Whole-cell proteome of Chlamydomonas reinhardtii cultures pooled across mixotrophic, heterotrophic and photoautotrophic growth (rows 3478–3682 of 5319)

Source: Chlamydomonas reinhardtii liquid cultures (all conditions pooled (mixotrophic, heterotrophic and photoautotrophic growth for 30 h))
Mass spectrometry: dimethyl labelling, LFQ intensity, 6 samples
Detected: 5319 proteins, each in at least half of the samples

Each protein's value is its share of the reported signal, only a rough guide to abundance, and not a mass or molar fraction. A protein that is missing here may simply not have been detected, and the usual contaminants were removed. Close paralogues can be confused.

| Rank | Gene name | Protein | Amount (ppm) | Detected in |
| --- | --- | --- | --- | --- |
| 3478 | CHLRE_05g247000v5 | PHD-type domain-containing protein | 9.7 | 5/6 |
| 3479 | CHLRE_10g420550v5 | C-terminal processing peptidase | 9.7 | 4/6 |
| 3480 | CHLRE_09g386350v5 | Transcription elongation factor | 9.7 | 5/6 |
| 3481 | CHLRE_12g554953v5 | Electron transfer flavoprotein subunit beta | 9.6 | 5/6 |
| 3482 | CHLRE_12g556750v5 | Uncharacterized protein | 9.6 | 6/6 |
| 3483 | CHLRE_07g315050v5 | folate gamma-glutamyl hydrolase | 9.6 | 3/6 |
| 3484 | Cre14.g620850.t1.2 |  | 9.6 | 6/6 |
| 3485 | CHLRE_05g236100v5 | Uncharacterized protein | 9.6 | 5/6 |
| 3486 | CHLRE_01g035500v5 | Phosphatidylinositol 3-kinase | 9.6 | 4/6 |
| 3487 | CHLRE_10g441850v5 | Uncharacterized protein | 9.6 | 4/6 |
| 3488 | CHLRE_03g201300v5 | DOMON domain-containing protein | 9.6 | 5/6 |
| 3489 | CHLRE_07g347600v5 | DNA repair protein RecN | 9.6 | 5/6 |
| 3490 | CHLRE_12g510950v5 | Uncharacterized protein | 9.6 | 6/6 |
| 3491 | CHLRE_01g048050v5 | DNA/pantothenate metabolism flavoprotein C-terminal domain-containing protein | 9.6 | 6/6 |
| 3492 | CHLRE_12g555950v5 | Uncharacterized protein | 9.6 | 4/6 |
| 3493 | CHLRE_06g280500v5 | protein-serine/threonine phosphatase | 9.5 | 5/6 |
| 3494 | CHLRE_17g721450v5 | Uncharacterized protein | 9.5 | 5/6 |
| 3495 | CHLRE_07g347250v5 | Uncharacterized protein | 9.5 | 5/6 |
| 3496 | CHLRE_02g144850v5 | Uncharacterized protein | 9.5 | 6/6 |
| 3497 | CHLRE_09g398200v5 | DUF4110 domain-containing protein | 9.5 | 5/6 |
| 3498 | CHLRE_16g676600v5 | Methylenetetrahydrofolate reductase (NAD(P)H) | 9.5 | 6/6 |
| 3499 | CHLRE_02g096250v5 | FAD-binding domain-containing protein | 9.5 | 6/6 |
| 3500 | CHLRE_08g385900v5 | Bola-like protein | 9.5 | 5/6 |
| 3501 | CHLRE_02g081600v5 | procollagen-proline 4-dioxygenase | 9.5 | 6/6 |
| 3502 | CHLRE_06g288850v5 | Plastid lipid-associated protein/fibrillin conserved domain-containing protein | 9.5 | 6/6 |
| 3503 | CHLRE_06g304400v5 | SOUL heme-binding protein | 9.5 | 4/6 |
| 3504 | CHLRE_10g452500v5 | NUC153 domain-containing protein | 9.5 | 6/6 |
| 3505 | CHLRE_16g648350v5 | proline dehydrogenase | 9.5 | 6/6 |
| 3506 | CHLRE_03g200350v5 | Methyltransferase type 11 domain-containing protein | 9.4 | 5/6 |
| 3507 | Cre12.g551250.t1.2 |  | 9.4 | 6/6 |
| 3508 | CHLRE_17g729901v5 | Uncharacterized protein | 9.4 | 3/6 |
| 3509 | Cre12.g554250.t1.1 |  | 9.4 | 3/6 |
| 3510 | CHLRE_08g359700v5 | Lipoyl synthase, mitochondrial | 9.4 | 5/6 |
| 3511 | CHLRE_16g694250v5 | F-box domain-containing protein | 9.4 | 4/6 |
| 3512 | CHLRE_16g650050v5 | Rhodanese domain-containing protein | 9.4 | 5/6 |
| 3513 | CHLRE_09g405550v5 | Mitochondrial import inner membrane translocase subunit Tim21 | 9.4 | 5/6 |
| 3514 | CHLRE_16g694402v5 | WD repeat-containing protein 54 beta-propeller domain-containing protein | 9.4 | 6/6 |
| 3515 | CHLRE_12g499150v5 | Uncharacterized protein | 9.4 | 5/6 |
| 3516 | CHLRE_16g678600v5 | Glycosyltransferase 61 catalytic domain-containing protein | 9.4 | 4/6 |
| 3517 | CHLRE_09g401997v5 | 6-phosphogluconate dehydrogenase | 9.3 | 6/6 |
| 3518 | CHLRE_07g335150v5 | SBP-type domain-containing protein | 9.3 | 3/6 |
| 3519 | CHLRE_06g278233v5 | Uncharacterized protein | 9.3 | 3/6 |
| 3520 | CHLRE_06g308600v5 | Uncharacterized protein | 9.3 | 6/6 |
| 3521 | CHLRE_06g278167v5 | Uncharacterized protein | 9.3 | 6/6 |
| 3522 | CHLRE_09g388801v5 | Flagellar associated protein | 9.3 | 6/6 |
| 3523 | CHLRE_12g518950v5 | Phosphoglycerate mutase-like protein | 9.3 | 6/6 |
| 3524 | CHLRE_02g095200v5 | ABC transporter domain-containing protein | 9.3 | 6/6 |
| 3525 | CHLRE_10g461350v5 | Uncharacterized protein | 9.3 | 6/6 |
| 3526 | CHLRE_05g241000v5 | DUF2322 family protein | 9.3 | 6/6 |
| 3527 | CHLRE_02g081400v5 | Branched-chain-amino-acid aminotransferase | 9.2 | 6/6 |
| 3528 | CHLRE_17g744797v5 | Uncharacterized protein | 9.2 | 3/6 |
| 3529 | CHLRE_06g272250v5 | Pherophorin domain-containing protein | 9.2 | 6/6 |
| 3530 | CHLRE_03g163000v5 | Centrosomal protein POC5 | 9.2 | 6/6 |
| 3531 | CHLRE_02g093300v5 | Beta-catenin-like protein 1 N-terminal domain-containing protein | 9.2 | 5/6 |
| 3532 | CHLRE_06g293000v5 | DNA primase large subunit C-terminal domain-containing protein | 9.2 | 4/6 |
| 3533 | CHLRE_04g214250v5 | Argonaute-like protein | 9.2 | 3/6 |
| 3534 | CHLRE_07g346350v5 | CRAL-TRIO domain-containing protein | 9.2 | 4/6 |
| 3535 | CHLRE_16g679200v5 | Peroxisomal ATPase PEX1 | 9.2 | 6/6 |
| 3536 | Cre12.g494400.t1.2 |  | 9.2 | 6/6 |
| 3537 | CHLRE_16g679950v5 | AAA+ ATPase domain-containing protein | 9.2 | 5/6 |
| 3538 | CHLRE_03g144164v5 | Peptidase M50 domain-containing protein | 9.2 | 6/6 |
| 3539 | CHLRE_11g467740v5 | Methyltransferase domain-containing protein | 9.2 | 4/6 |
| 3540 | CHLRE_13g579582v5 | starch synthase | 9.2 | 5/6 |
| 3541 | CHLRE_16g690450v5 | Radial spoke protein 10 | 9.2 | 6/6 |
| 3542 | CHLRE_12g524450v5 | Protein tyrosine phosphatase | 9.1 | 6/6 |
| 3543 | CHLRE_17g718350v5 | Signal recognition particle receptor subunit beta | 9.1 | 4/6 |
| 3544 | CHLRE_16g673821v5 | Protein kinase domain-containing protein | 9.1 | 4/6 |
| 3545 | CHLRE_16g649350v5 | Uncharacterized protein | 9.1 | 6/6 |
| 3546 | CHLRE_10g420100v5 | J domain-containing protein | 9.1 | 6/6 |
| 3547 | CHLRE_07g323150v5 | Thioesterase domain-containing protein | 9.1 | 5/6 |
| 3548 | CHLRE_10g454100v5 | Brix domain-containing protein | 9.1 | 5/6 |
| 3549 | CHLRE_07g328550v5 | Pep3/Vps18 beta-propeller domain-containing protein | 9.1 | 6/6 |
| 3550 | CHLRE_06g283300v5 | Uncharacterized protein | 9.1 | 6/6 |
| 3551 | CHLRE_16g688750v5 | RED-like N-terminal domain-containing protein | 9.1 | 5/6 |
| 3552 | CHLRE_12g531400v5 | Nephrocystin-4 | 9.1 | 6/6 |
| 3553 | CHLRE_14g621300v5 | Luc7-like protein | 9.1 | 4/6 |
| 3554 | CHLRE_13g571750v5 | MIR domain-containing protein | 9.1 | 3/6 |
| 3555 | CHLRE_01g010100v5 | N-acetyltransferase domain-containing protein | 9.1 | 6/6 |
| 3556 | CHLRE_09g386747v5 | Methyltransferase FkbM domain-containing protein | 9.1 | 6/6 |
| 3557 | CHLRE_16g661700v5 | DUF3456 domain-containing protein | 9.1 | 4/6 |
| 3558 | CHLRE_04g212500v5 | DUF1995 domain-containing protein | 9.1 | 5/6 |
| 3559 | CHLRE_01g017300v5 | Uncharacterized protein | 9.1 | 5/6 |
| 3560 | CHLRE_06g278170v5 | FAS1 domain-containing protein | 9.1 | 5/6 |
| 3561 | CHLRE_03g189650v5 | histone acetyltransferase | 9.1 | 4/6 |
| 3562 | CHLRE_01g037350v5 | HotDog ACOT-type domain-containing protein | 9.1 | 4/6 |
| 3563 | Cre03.g152850.t1.2 |  | 9.1 | 5/6 |
| 3564 | CHLRE_09g408600v5 | Extradiol ring-cleavage dioxygenase class III enzyme subunit B domain-containing protein | 9.1 | 6/6 |
| 3565 | CHLRE_05g244400v5 | Nucleotide-diphospho-sugar transferase domain-containing protein | 9.1 | 4/6 |
| 3566 | CHLRE_01g053250v5 | Uncharacterized protein | 9 | 6/6 |
| 3567 | CHLRE_03g190850v5 | Uncharacterized protein | 9 | 5/6 |
| 3568 | CHLRE_02g102350v5 | Autophagy-related protein 3 | 9 | 5/6 |
| 3569 | CHLRE_02g117550v5 | Uncharacterized protein | 9 | 5/6 |
| 3570 | CHLRE_02g115000v5 | Uncharacterized protein | 9 | 4/6 |
| 3571 | CHLRE_08g374700v5 | Cilia- and flagella-associated protein 43 | 9 | 5/6 |
| 3572 | CHLRE_08g367350v5 | SET domain-containing protein | 9 | 6/6 |
| 3573 | CHLRE_14g625802v5 | E3 ubiquitin protein ligase | 9 | 4/6 |
| 3574 | CHLRE_16g690655v5 | Uncharacterized protein | 9 | 6/6 |
| 3575 | CHLRE_13g604600v5 | Small acidic protein-like domain-containing protein | 9 | 5/6 |
| 3576 | CHLRE_11g477200v5 | NmrA-like domain-containing protein | 9 | 5/6 |
| 3577 | CHLRE_03g180151v5 | Uncharacterized protein | 9 | 6/6 |
| 3578 | CHLRE_16g678050v5 | PWI domain-containing protein | 9 | 6/6 |
| 3579 | CHLRE_12g496200v5 | Exportin-T | 9 | 6/6 |
| 3580 | CHLRE_14g613850v5 | Uncharacterized protein | 8.9 | 6/6 |
| 3581 | Cre33.g759047.t1.1 |  | 8.9 | 5/6 |
| 3582 | CHLRE_13g572650v5 | Uncharacterized protein | 8.9 | 4/6 |
| 3583 | CHLRE_06g298300v5 | PROP1-like PPR domain-containing protein | 8.9 | 5/6 |
| 3584 | CHLRE_03g156100v5 | SART-1 family protein | 8.9 | 4/6 |
| 3585 | CHLRE_06g282950v5 | Golgi to ER traffic protein 4 | 8.8 | 5/6 |
| 3586 | CHLRE_07g325743v5 | Glutaredoxin | 8.8 | 4/6 |
| 3587 | CHLRE_09g400923v5 | Uncharacterized protein | 8.8 | 4/6 |
| 3588 | CHLRE_14g618150v5 | Uncharacterized protein | 8.8 | 6/6 |
| 3589 | CHLRE_02g098150v5 | D-ribulose kinase | 8.8 | 6/6 |
| 3590 | CHLRE_08g360350v5 | Arginine deiminase | 8.8 | 6/6 |
| 3591 | CHLRE_12g545550v5 | Uncharacterized protein | 8.8 | 6/6 |
| 3592 | CHLRE_14g608150v5 | Protein NO VEIN C-terminal domain-containing protein | 8.8 | 5/6 |
| 3593 | CHLRE_09g388615v5 | Protein pelota homolog | 8.8 | 6/6 |
| 3594 | CHLRE_12g549050v5 | Strictosidine synthase conserved region domain-containing protein | 8.8 | 6/6 |
| 3595 | CHLRE_08g358552v5 | Uncharacterized protein | 8.8 | 6/6 |
| 3596 | CHLRE_17g743597v5 | Uncharacterized protein | 8.8 | 6/6 |
| 3597 | CHLRE_08g365450v5 | Uncharacterized protein | 8.8 | 6/6 |
| 3598 | CHLRE_12g511150v5 | Glycerol-3-phosphate dehydrogenase [NAD(+)] | 8.8 | 6/6 |
| 3599 | CHLRE_12g526850v5 | RNA helicase | 8.8 | 4/6 |
| 3600 | CHLRE_10g436000v5 | PLAT domain-containing protein | 8.7 | 5/6 |
| 3601 | CHLRE_14g608050v5 | Uncharacterized protein | 8.7 | 5/6 |
| 3602 | CHLRE_03g165350v5 | Apple domain-containing protein | 8.7 | 4/6 |
| 3603 | CHLRE_02g147650v5 | Mannose-6-phosphate isomerase | 8.7 | 6/6 |
| 3604 | CHLRE_02g083900v5 | 3'-5' exonuclease domain-containing protein | 8.7 | 6/6 |
| 3605 | CHLRE_03g165750v5 | DNA-directed RNA polymerase subunit | 8.7 | 4/6 |
| 3606 | CHLRE_01g031900v5 | Protein kinase domain-containing protein | 8.7 | 5/6 |
| 3607 | CHLRE_07g313185v5 | RNA polymerase Rpb4/RPC9 core domain-containing protein | 8.7 | 6/6 |
| 3608 | CHLRE_12g552850v5 | GCVT N-terminal domain-containing protein | 8.6 | 6/6 |
| 3609 | CHLRE_13g603950v5 | PPIase cyclophilin-type domain-containing protein | 8.6 | 6/6 |
| 3610 | CHLRE_10g452650v5 | Uncharacterized protein | 8.6 | 3/6 |
| 3611 | CHLRE_12g494900v5 | Serine/threonine-protein phosphatase | 8.6 | 5/6 |
| 3612 | CHLRE_12g561200v5 | Coatomer subunit zeta | 8.6 | 4/6 |
| 3613 | CHLRE_17g699600v5 | Uncharacterized protein | 8.6 | 6/6 |
| 3614 | CHLRE_01g015950v5 | Threonylcarbamoyl-AMP synthase | 8.6 | 6/6 |
| 3615 | CHLRE_10g466650v5 | EF-hand domain-containing protein | 8.6 | 6/6 |
| 3616 | CHLRE_12g546300v5 | Uncharacterized protein | 8.6 | 4/6 |
| 3617 | CHLRE_12g506900v5 | tRNA pseudouridine(55) synthase | 8.6 | 5/6 |
| 3618 | CHLRE_03g188200v5 | Ribosomal RNA-processing protein 42 | 8.6 | 4/6 |
| 3619 | CHLRE_06g306550v5 | Uncharacterized protein | 8.6 | 5/6 |
| 3620 | CHLRE_11g469800v5 | Uncharacterized protein | 8.6 | 5/6 |
| 3621 | CHLRE_07g337582v5 | Magnesium transporter MgtE intracellular domain-containing protein | 8.5 | 5/6 |
| 3622 | CHLRE_06g278500v5 | tRNA (guanine(9)-N(1))-methyltransferase | 8.5 | 3/6 |
| 3623 | CHLRE_08g384150v5 | Uncharacterized protein | 8.5 | 6/6 |
| 3624 | CHLRE_13g588700v5 | Uncharacterized protein | 8.5 | 6/6 |
| 3625 | CHLRE_15g639600v5 | Uncharacterized protein | 8.5 | 5/6 |
| 3626 | CHLRE_13g569500v5 | TauD/TfdA-like domain-containing protein | 8.5 | 4/6 |
| 3627 | CHLRE_07g356250v5 | Cytochrome P450 | 8.5 | 4/6 |
| 3628 | CHLRE_09g401650v5 | Uncharacterized protein | 8.5 | 4/6 |
| 3629 | CHLRE_12g503350v5 | Plastid lipid-associated protein/fibrillin conserved domain-containing protein | 8.5 | 5/6 |
| 3630 | CHLRE_07g346450v5 | Ferredoxin | 8.5 | 6/6 |
| 3631 | CHLRE_14g618050v5 | Plastid lipid-associated protein/fibrillin conserved domain-containing protein | 8.5 | 4/6 |
| 3632 | CHLRE_17g728650v5 | Uncharacterized protein | 8.5 | 6/6 |
| 3633 | CHLRE_09g399912v5 | ERD4-related membrane protein | 8.5 | 6/6 |
| 3634 | CHLRE_09g406000v5 | BPL/LPL catalytic domain-containing protein | 8.4 | 5/6 |
| 3635 | CHLRE_11g467749v5 | Uncharacterized protein | 8.4 | 6/6 |
| 3636 | CHLRE_06g272500v5 | Uncharacterized protein | 8.4 | 4/6 |
| 3637 | CHLRE_12g547150v5 | Uncharacterized protein | 8.4 | 5/6 |
| 3638 | CHLRE_12g530550v5 | DAGKc domain-containing protein | 8.4 | 6/6 |
| 3639 | CHLRE_10g431150v5 | Centrosomal protein of 104 kDa | 8.4 | 4/6 |
| 3640 | CHLRE_17g721850v5 | Alpha-type protein kinase domain-containing protein | 8.4 | 6/6 |
| 3641 | CHLRE_03g171850v5 | Uncharacterized protein | 8.4 | 3/6 |
| 3642 | CHLRE_02g144800v5 | amino-acid N-acetyltransferase | 8.4 | 6/6 |
| 3643 | CHLRE_01g023050v5 | PUB domain-containing protein | 8.4 | 6/6 |
| 3644 | CHLRE_07g352900v5 | UDENN domain-containing protein | 8.4 | 3/6 |
| 3645 | CHLRE_07g315550v5 | Uncharacterized protein | 8.4 | 6/6 |
| 3646 | CHLRE_01g023300v5 | Gfo/Idh/MocA-like oxidoreductase N-terminal domain-containing protein | 8.4 | 6/6 |
| 3647 | CHLRE_10g448600v5 | KIF-binding protein | 8.4 | 6/6 |
| 3648 | CHLRE_16g648000v5 | Uncharacterized protein | 8.4 | 6/6 |
| 3649 | CHLRE_17g729200v5 | Calcium uniporter protein C-terminal domain-containing protein | 8.3 | 4/6 |
| 3650 | CHLRE_12g511400v5 | Uncharacterized protein | 8.3 | 4/6 |
| 3651 | CHLRE_12g503600v5 | Disease resistance R13L4/SHOC-2-like LRR domain-containing protein | 8.3 | 6/6 |
| 3652 | CHLRE_06g260600v5 | EF-hand domain-containing protein | 8.3 | 4/6 |
| 3653 | CHLRE_07g319500v5 | glutathione gamma-glutamylcysteinyltransferase | 8.3 | 6/6 |
| 3654 | CHLRE_12g547050v5 | Uncharacterized protein | 8.3 | 6/6 |
| 3655 | CHLRE_16g678997v5 | Glycosyltransferase | 8.3 | 5/6 |
| 3656 | CHLRE_11g467693v5 | Uncharacterized protein | 8.3 | 5/6 |
| 3657 | CHLRE_10g462300v5 | PX domain-containing protein | 8.3 | 6/6 |
| 3658 | CHLRE_12g559300v5 | Uncharacterized protein | 8.2 | 6/6 |
| 3659 | CHLRE_05g234655v5 | Protein phosphatase 1 regulatory subunit 7 | 8.2 | 4/6 |
| 3660 | CHLRE_03g145607v5 | Trafficking protein particle complex subunit | 8.2 | 4/6 |
| 3661 | CHLRE_01g049050v5 | Uncharacterized protein | 8.2 | 6/6 |
| 3662 | CHLRE_17g734350v5 | Uncharacterized protein | 8.2 | 3/6 |
| 3663 | CHLRE_09g392800v5 | Uncharacterized protein | 8.2 | 6/6 |
| 3664 | CHLRE_09g386754v5 | Uncharacterized protein | 8.2 | 6/6 |
| 3665 | CHLRE_06g267300v5 | MalT-like TPR region domain-containing protein | 8.2 | 6/6 |
| 3666 | CHLRE_01g044750v5 | Sulfotransferase | 8.2 | 5/6 |
| 3667 | CHLRE_17g728900v5 | Uncharacterized protein | 8.2 | 4/6 |
| 3668 | CHLRE_16g675400v5 | Uncharacterized protein | 8.2 | 6/6 |
| 3669 | CHLRE_07g355400v5 | Protein kinase domain-containing protein | 8.2 | 6/6 |
| 3670 | CHLRE_12g496950v5 | Glutamine amidotransferase type-2 domain-containing protein | 8.2 | 6/6 |
| 3671 | CHLRE_17g717900v5 | Pherophorin domain-containing protein | 8.1 | 6/6 |
| 3672 | CHLRE_17g742700v5 | SET domain-containing protein | 8.1 | 5/6 |
| 3673 | Cre12.g527800.t1.1 |  | 8.1 | 3/6 |
| 3674 | CHLRE_07g327000v5 | CCZ1/INTU/HSP4 first Longin domain-containing protein | 8.1 | 6/6 |
| 3675 | CHLRE_14g626634v5 | Uncharacterized protein | 8.1 | 5/6 |
| 3676 | CHLRE_01g004550v5 | SAM domain-containing protein | 8.1 | 4/6 |
| 3677 | CHLRE_05g232751v5 | Major facilitator superfamily (MFS) profile domain-containing protein | 8.1 | 4/6 |
| 3678 | CHLRE_16g662200v5 | CYTH domain-containing protein | 8.1 | 4/6 |
| 3679 | CHLRE_07g328050v5 | ENT domain-containing protein | 8.1 | 6/6 |
| 3680 | CHLRE_06g269350v5 | GCF C-terminal domain-containing protein | 8.1 | 6/6 |
| 3681 | CHLRE_11g480060v5 | RNA exonuclease 4 | 8.1 | 4/6 |
| 3682 | CHLRE_06g304550v5 | Exonuclease domain-containing protein | 8.1 | 6/6 |